**Mus musculus Dctpp1, dCTP pyrophosphatase 1**

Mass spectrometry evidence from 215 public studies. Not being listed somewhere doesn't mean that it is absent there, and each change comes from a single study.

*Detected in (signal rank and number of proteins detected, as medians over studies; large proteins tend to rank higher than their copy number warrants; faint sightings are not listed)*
  oocytes and preimplantation embryos  #650 of 2600 (1 study)
  BMA3.1A7 cells  #1200 of 5500 (1 study)
  bone marrow inflammatory monocytes  #1400 of 6700 (1 study)
  1-cell embryo  #870 of 2500 (1 study)
  lung adenocarcinoma cells  #1300 of 5500 (1 study)
  neuroblastoma tumor  #1700 of 8200 (2 studies, 1000 to 2300)
  cortical cultures  #610 of 1100 (1 study)
  neural stem cells  #1400 of 6000 (2 studies)
  retinal progenitor cells  #1300 of 4700 (1 study)
  spermatocytes  #1600 of 7000 (1 study)
  oocytes  #1000 of 2800 (4 studies, 710 to 1300)
  2-cell embryo  #940 of 2200 (1 study)
  embryonic cerebral cortex  #1700 of 6200 (2 studies, 1600 to 1800)
  mIMCD3 cells  #1600 of 5400 (1 study)
  CD8+ T cells  #1800 of 6900 (4 studies, 1600 to 2400)
  γδT17 cells  #1700 of 6100 (1 study)
  full-grown oocytes  #1300 of 3200 (2 studies, 700 to 1900)
  embryo  #1700 of 5400 (2 studies, 1400 to 1900)
  pancreatic epithelial cells  #1700 of 5400 (1 study)
  embryonic stem cells  #1700 of 5000 (25 studies, middle half 1400 to 1900)
  4-cell embryo  #1500 of 3600 (2 studies, 870 to 2100)
  morula  #1600 of 4300 (2 studies, 820 to 2400)
  blood progenitor cells  #2200 of 8300 (1 study)
  gastruloids  #1700 of 5000 (1 study)
  head  #1900 of 5800 (1 study)
  small cell lung cancer cells  #1900 of 5700 (1 study)
  MII oocytes  #1400 of 3000 (3 studies, 930 to 1500)
  8-cell embryo  #1600 of 3900 (2 studies, 1100 to 2100)
  hematopoietic progenitor cells  #2100 of 6600 (1 study)
  ovary  #2300 of 7900 (1 study)
  pancreatic cancer cells  #2200 of 7100 (1 study)
  posterior presomitic mesoderm  #2400 of 7400 (1 study)
  heart infarct border zone  #1600 of 2900 (1 study)
  anterior presomitic mesoderm  #2500 of 7500 (1 study)
  somites  #2500 of 7500 (1 study)
  spermatogonia  #2500 of 7300 (1 study)
  mast cells  #2400 of 6600 (1 study)
  round spermatids  #2400 of 6100 (2 studies, 2000 to 2700)
  MutuDC cells  #2400 of 6400 (1 study)
  BV-2 cells  #2400 of 6100 (2 studies, 2200 to 2600)
  AML cells  #2300 of 5600 (1 study)
  pluripotent stem cells  #2600 of 7000 (1 study)
  mini-oocytes  #2400 of 6000 (1 study)
  lens fiber cells  #1600 of 2400 (1 study)
  thymus  #2900 of 7800 (3 studies, 1600 to 3800)
  pre-B cells  #1800 of 3000 (2 studies, 1600 to 2000)
  muscle stem cells  #2700 of 6900 (1 study)
  T cells  #2800 of 6800 (2 studies, 2100 to 3500)
  preMegE bone marrow progenitors  #2200 of 4200 (1 study)
  E0771 cells  #2800 of 6000 (1 study)
  hepatoma cells  #3300 of 8600 (1 study)
  mammary tumor cells  #1900 of 2700 (1 study)
  intestine  #3200 of 7800 (2 studies, 2900 to 3500)
  Pfa1 cells  #2400 of 4100 (1 study)
  activated splenocytes  #2700 of 5000 (1 study)
  femur  #3000 of 6200 (1 study)
  NSC-34 cells  #3000 of 6300 (1 study)
  Th2 cells  #3200 of 7200 (2 studies, 2100 to 4300)
  fetal liver HSPCs  #2300 of 3800 (1 study)
  lens  #2100 of 3200 (1 study)
  immortalized bone marrow-derived macrophages  #2700 of 5100 (3 studies, 1100 to 3000)
  Hepa 1-6 cells  #3000 of 6100 (2 studies, 1300 to 4800)
  Ba/F3 cells  #2800 of 5300 (2 studies, 2700 to 3000)
  spleen T cells  #2300 of 3300 (1 study)
  pelvis  #3100 of 6100 (1 study)
  cardiac outflow tract  #3200 of 6200 (1 study)
  preCFU-E bone marrow progenitors  #2700 of 4400 (1 study)
  lung tumor  #2700 of 4400 (1 study)
  retina  #3200 of 6100 (2 studies, 2700 to 3600)
  diaphragm  #3200 of 6100 (1 study)
  testis  #3700 of 7800 (4 studies, 2300 to 4600)
  forearm bone  #3300 of 6400 (1 study)
  bone marrow pro/pre-B cells  #2700 of 4200 (1 study)
  heart  #2900 of 4600 (12 studies, middle half 2500 to 3400)
  neocortex  #3000 of 5100 (1 study)
  liver  #3400 of 6300 (28 studies, middle half 2700 to 3900)
  aorta  #3000 of 4800 (1 study)
  heart left ventricle  #2800 of 4200 (1 study)
  LM3 cells  #3200 of 5800 (1 study)
  blastocyst  #2900 of 4400 (3 studies, 1900 to 3400)
  Neuro-2a cells  #3200 of 5500 (2 studies, 1900 to 4600)
  CD4+ T cells  #3600 of 6700 (4 studies, 2200 to 4700)
  epididymal white adipose tissue  #3000 of 4400 (1 study)
  RAW264.7 cells  #3500 of 5700 (2 studies, 2900 to 4100)
  cortical neurons  #3900 of 6900 (3 studies, 2600 to 5800)
  embryonic fibroblasts  #3800 of 6700 (6 studies, 2500 to 5400)
  right ventricle  #3300 of 5000 (2 studies)
  NIH-3T3 cells  #3900 of 6800 (1 study)
  Hoxb8 progenitor cells  #3300 of 4800 (1 study)
  skeletal muscle  #3900 of 6500 (3 studies, 1400 to 4400)
  spleen  #4400 of 8200 (6 studies, 3200 to 5700)
  left ventricle  #3500 of 5100 (2 studies, 3300 to 3600)
  AML12 cells  #3600 of 5600 (2 studies, 2300 to 4900)
  bone marrow-derived macrophages  #3400 of 5100 (1 study)
  cytotoxic T cells  #3900 of 6300 (4 studies, 3100 to 4500)
  distal colon  #3800 of 6000 (1 study)
  microglia  #3900 of 6300 (5 studies, 2700 to 5300)
  pancreatic cancer organoids  #3600 of 5100 (1 study)
  N9 microglia  #4000 of 6300 (1 study)
  small intestine  #4200 of 6900 (1 study)
  activated B cells  #4400 of 7800 (2 studies, 4300 to 4600)
  preosteoclasts  #3800 of 5600 (1 study)
  ileum  #3900 of 6100 (1 study)
  proximal colon  #3900 of 5900 (1 study)
  large intestine  #4500 of 7300 (1 study)
  colon  #4800 of 8200 (4 studies, 2800 to 6100)
  splenic red pulp macrophages  #4300 of 6400 (1 study)
  IMG microglial cells  #4700 of 7700 (2 studies, 4600 to 4800)
  MH22a cells  #4300 of 6300 (1 study)
  CGR8 cells  #4200 of 6000 (1 study)
  B16-F10 cells  #4800 of 7400 (1 study)
  B cells  #5000 of 7500 (1 study)
  kidney  #5400 of 7900 (5 studies, 2300 to 6900)
  lung  #5700 of 9100 (2 studies, 5000 to 6500)
  spinal cord stem cell cultures  #5300 of 7700 (1 study)
  spinal cord macrophages  #5700 of 8400 (1 study)
  brain  #6200 of 9200 (2 studies, 5100 to 7400)

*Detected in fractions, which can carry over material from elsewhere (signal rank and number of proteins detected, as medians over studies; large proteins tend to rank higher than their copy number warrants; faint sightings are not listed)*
  bone marrow, cytoplasm  #1500 of 8000 (1 study)
  embryonic stem cells, cytosol  #980 of 3300 (1 study)
  mesothelial cells, cytosol  #1200 of 4200 (1 study)
  brain endothelial cells, extracellular vesicles  #1400 of 4900 (1 study)

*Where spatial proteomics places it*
  cytosol  E14TG2a cells

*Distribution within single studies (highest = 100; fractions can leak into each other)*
  thymus 100, spleen 26
  MII oocytes 100, late 2-cell embryo 69, 4-cell embryo 57, late 1-cell embryo 55, down to blastocyst 33
  fractions of neural stem cells: cytosol 100, whole 45, nucleus 4

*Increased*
  primary B cells from mouse lymph nodes | activated vs naive | quantified only in Activated control (n=3)
  splenic CD23+ B cells from mice, purified and stimulated in vitro | TLR9 ligand added vs none, in Rock1 knockout B cells stimulated with anti-IgM and anti-CD40 | 1.3× (n=4)
  B cells purified from lymph nodes of adult C57BL/6 mice | anti-CD40 (40 h) vs naive | quantified only in CD40 (n=3)
  B cells purified from lymph nodes of adult C57BL/6 mice | anti-CD40 + IL-4 (40 h) vs naive | quantified only in CD40 + IL-4 (n=3)
  B cells purified from lymph nodes of adult C57BL/6 mice | anti-IgM (40 h) vs naive | quantified only in IgM (n=3)
  B cells purified from lymph nodes of adult C57BL/6 mice | anti-IgM + anti-CD40 (40 h) vs naive | quantified only in IgM + CD40 (n=3); this study has 2 more such comparisons
  CD8+ T cells from wild-type mice | CD3/CD28 stimulation for 48 h vs not stimulated, Foxk1 knockout | 1.9× (n=4)
  mouse embryonic stem cells (E14TG2a) differentiated towards epiblast-like cells | 48 h of epiblast-like cell induction vs untreated | 1.6× (n=4)
  mouse CCE embryonic stem cells | Lsd1 knockout vs wild type | 1.4× (n=4)
  epiblast-like cells differentiated for 48 h from mouse J1 embryonic stem cells vs naive mouse J1 embryonic stem cells cultured in 2i/LIF | epiblast-like cells (48 h differentiation) vs naive embryonic stem cells, both wild type | 1.9× (n=3)
  immortalized mouse macrophages (wild type) | LPS (6 h) vs untreated | 6× (n=3)
  immortalized mouse macrophages (wild type) | LPS (24 h) vs untreated | 5.3× (n=3)
  immortalized mouse macrophages with CRISPR MARCKS knockout | LPS (6 h) vs untreated, in MARCKS knockout cells | 2.8× (n=3)
  immortalized mouse macrophages with CRISPR MARCKS knockout | LPS (24 h) vs untreated, in MARCKS knockout cells | 2.8× (n=3)
  inguinal white adipose tissue of adult male C57BL/6J mice | high-fat diet-induced obesity vs chow-fed control | 1.7× (n=5)
  whole lenses of postnatal day 30 C57BL/6J mice vs whole lenses of postnatal day 1 C57BL/6J mice | postnatal day 30 vs postnatal day 1, wild type | 1.6× (n=3)
  cytoplasmic fraction of livers from 3-month-old C57BL/6 mice | hepatocyte-specific Atg7 knockout vs control | 3.5×
  allograft tumors of mouse melanoma cells grown in C57BL/6 mice | Ndufs4 knockout vs non-targeting control | 1.6× (n=4)
  oocytes isolated from mouse ovaries | postnatal day 21 vs day 15 | 1.6× (n=6)
  sorted male germ cells from mouse testis | round spermatids vs late diplotene spermatocytes | 1.5× (n=3)

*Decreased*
  secreted proteins in concentrated culture supernatant of mouse 9091 pancreatic cancer cells | trametinib plus nintedanib (7 days) vs untreated | 2.1× (n=3)
  primary B cells from mouse lymph nodes | MYCi361 vs untreated, both activated | 1.7× (n=3)
  blastocysts from C57BL/6J female x PWK/PhJ male mice, cultured in vitro from 8-cell embryos vs full-grown oocytes of C57BL/6J female mice | blastocyst vs full-grown oocyte | 7× (n=2)
  sorted CD45-intermediate B220-intermediate IgM-negative pro- and pre-B cell precursors from bone marrow of mice | leukemia with heterozygous mutant IL7R vs control pro/pre-B cells | 1.6× (n=3)
  brain of C57BL/6J mice | 4 weeks vs 1 week of age | 3.1× (n=9)
  EpCAM+ colonic epithelial cells sorted from distal colon of C57BL/6 mice | wild-type C. rodentium-attached cells (6 dpi) vs uninfected | 2.1× (n=3)
  EpCAM+ colonic epithelial cells sorted from distal colon of C57BL/6 mice | CRM12 C. rodentium-attached cells (6 dpi) vs uninfected | 1.7× (n=3)
  mouse embryonic fibroblasts and early iPSC colonies during reprogramming with Yamanaka factors | CYLD-deficient vs wild-type, day 3 of reprogramming | 2.8× (n=3)
  mouse embryonic fibroblasts and early iPSC colonies during reprogramming with Yamanaka factors | CYLD-deficient vs wild-type, day 4 of reprogramming | 1.8× (n=3)
  mouse CCE embryonic stem cells | wild-type LSD1 rescue vs Lsd1 knockout | 1.5× (n=4)
  mouse CCE embryonic stem cells | catalytic-mutant LSD1 (A540E/K662A) rescue vs Lsd1 knockout | 1.4× (n=4)
  livers of adult female mice after 24 h fasting | hepatocyte Tsc1 knockout vs wild type | 1.5× (n=4)
  quiescent primary lung fibroblasts from mice, grown to confluence in culture | 32 °C vs 37 °C, both in 350 mOsm/l medium | 1.3× (n=2)
  mouse MH22a hepatoma cells | tirapazamine-resistant subline (kept in 5 µM tirapazamine) vs parental line | 1.4× (n=3)
  oocyte-like cells (mini-oocytes) induced in culture from mouse embryonic stem cells vs fully grown oocytes collected from ovaries of mice | 8F mini-oocytes (day 21) vs in vivo fully grown oocytes | 1.7× (n=3)
  neocortex lysate of CD-1 mice | E15.5 vs E14 | 1.9× (n=3)
  primary hepatocytes isolated from liver of adult male C57BL/6NTac mice and 2D-cultured vs liver of adult male C57BL/6NTac mice | 24 h 2D culture of primary hepatocytes vs whole liver | 4.9× (n=8)
  RAW264.7-Dox-Cas9 mouse macrophage cells with Cas9 induced by doxycycline | LPS vs untreated, in ROSA control knockout cells | 1.6× (n=3)
  murine T cells | hypoxia vs normoxia, wild type | 1.7× (n=4)

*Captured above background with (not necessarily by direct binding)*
  biotin-phenol proximity-labeled streptavidin pull-downs from AAV-infected primary mouse cortical neurons | APEX2-CDK3 proximity labeling vs control AAV | quantified only in APEX2-CDK3 (n=3)

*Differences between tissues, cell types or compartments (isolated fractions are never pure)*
  mouse neural stem cells | nucleus vs whole cell input | 8.4× lower (n=4)
  mouse neural stem cells | nucleus vs cytosol | 19× lower (n=4)
  Mus musculus | thymus vs spleen | 3× higher (n=3)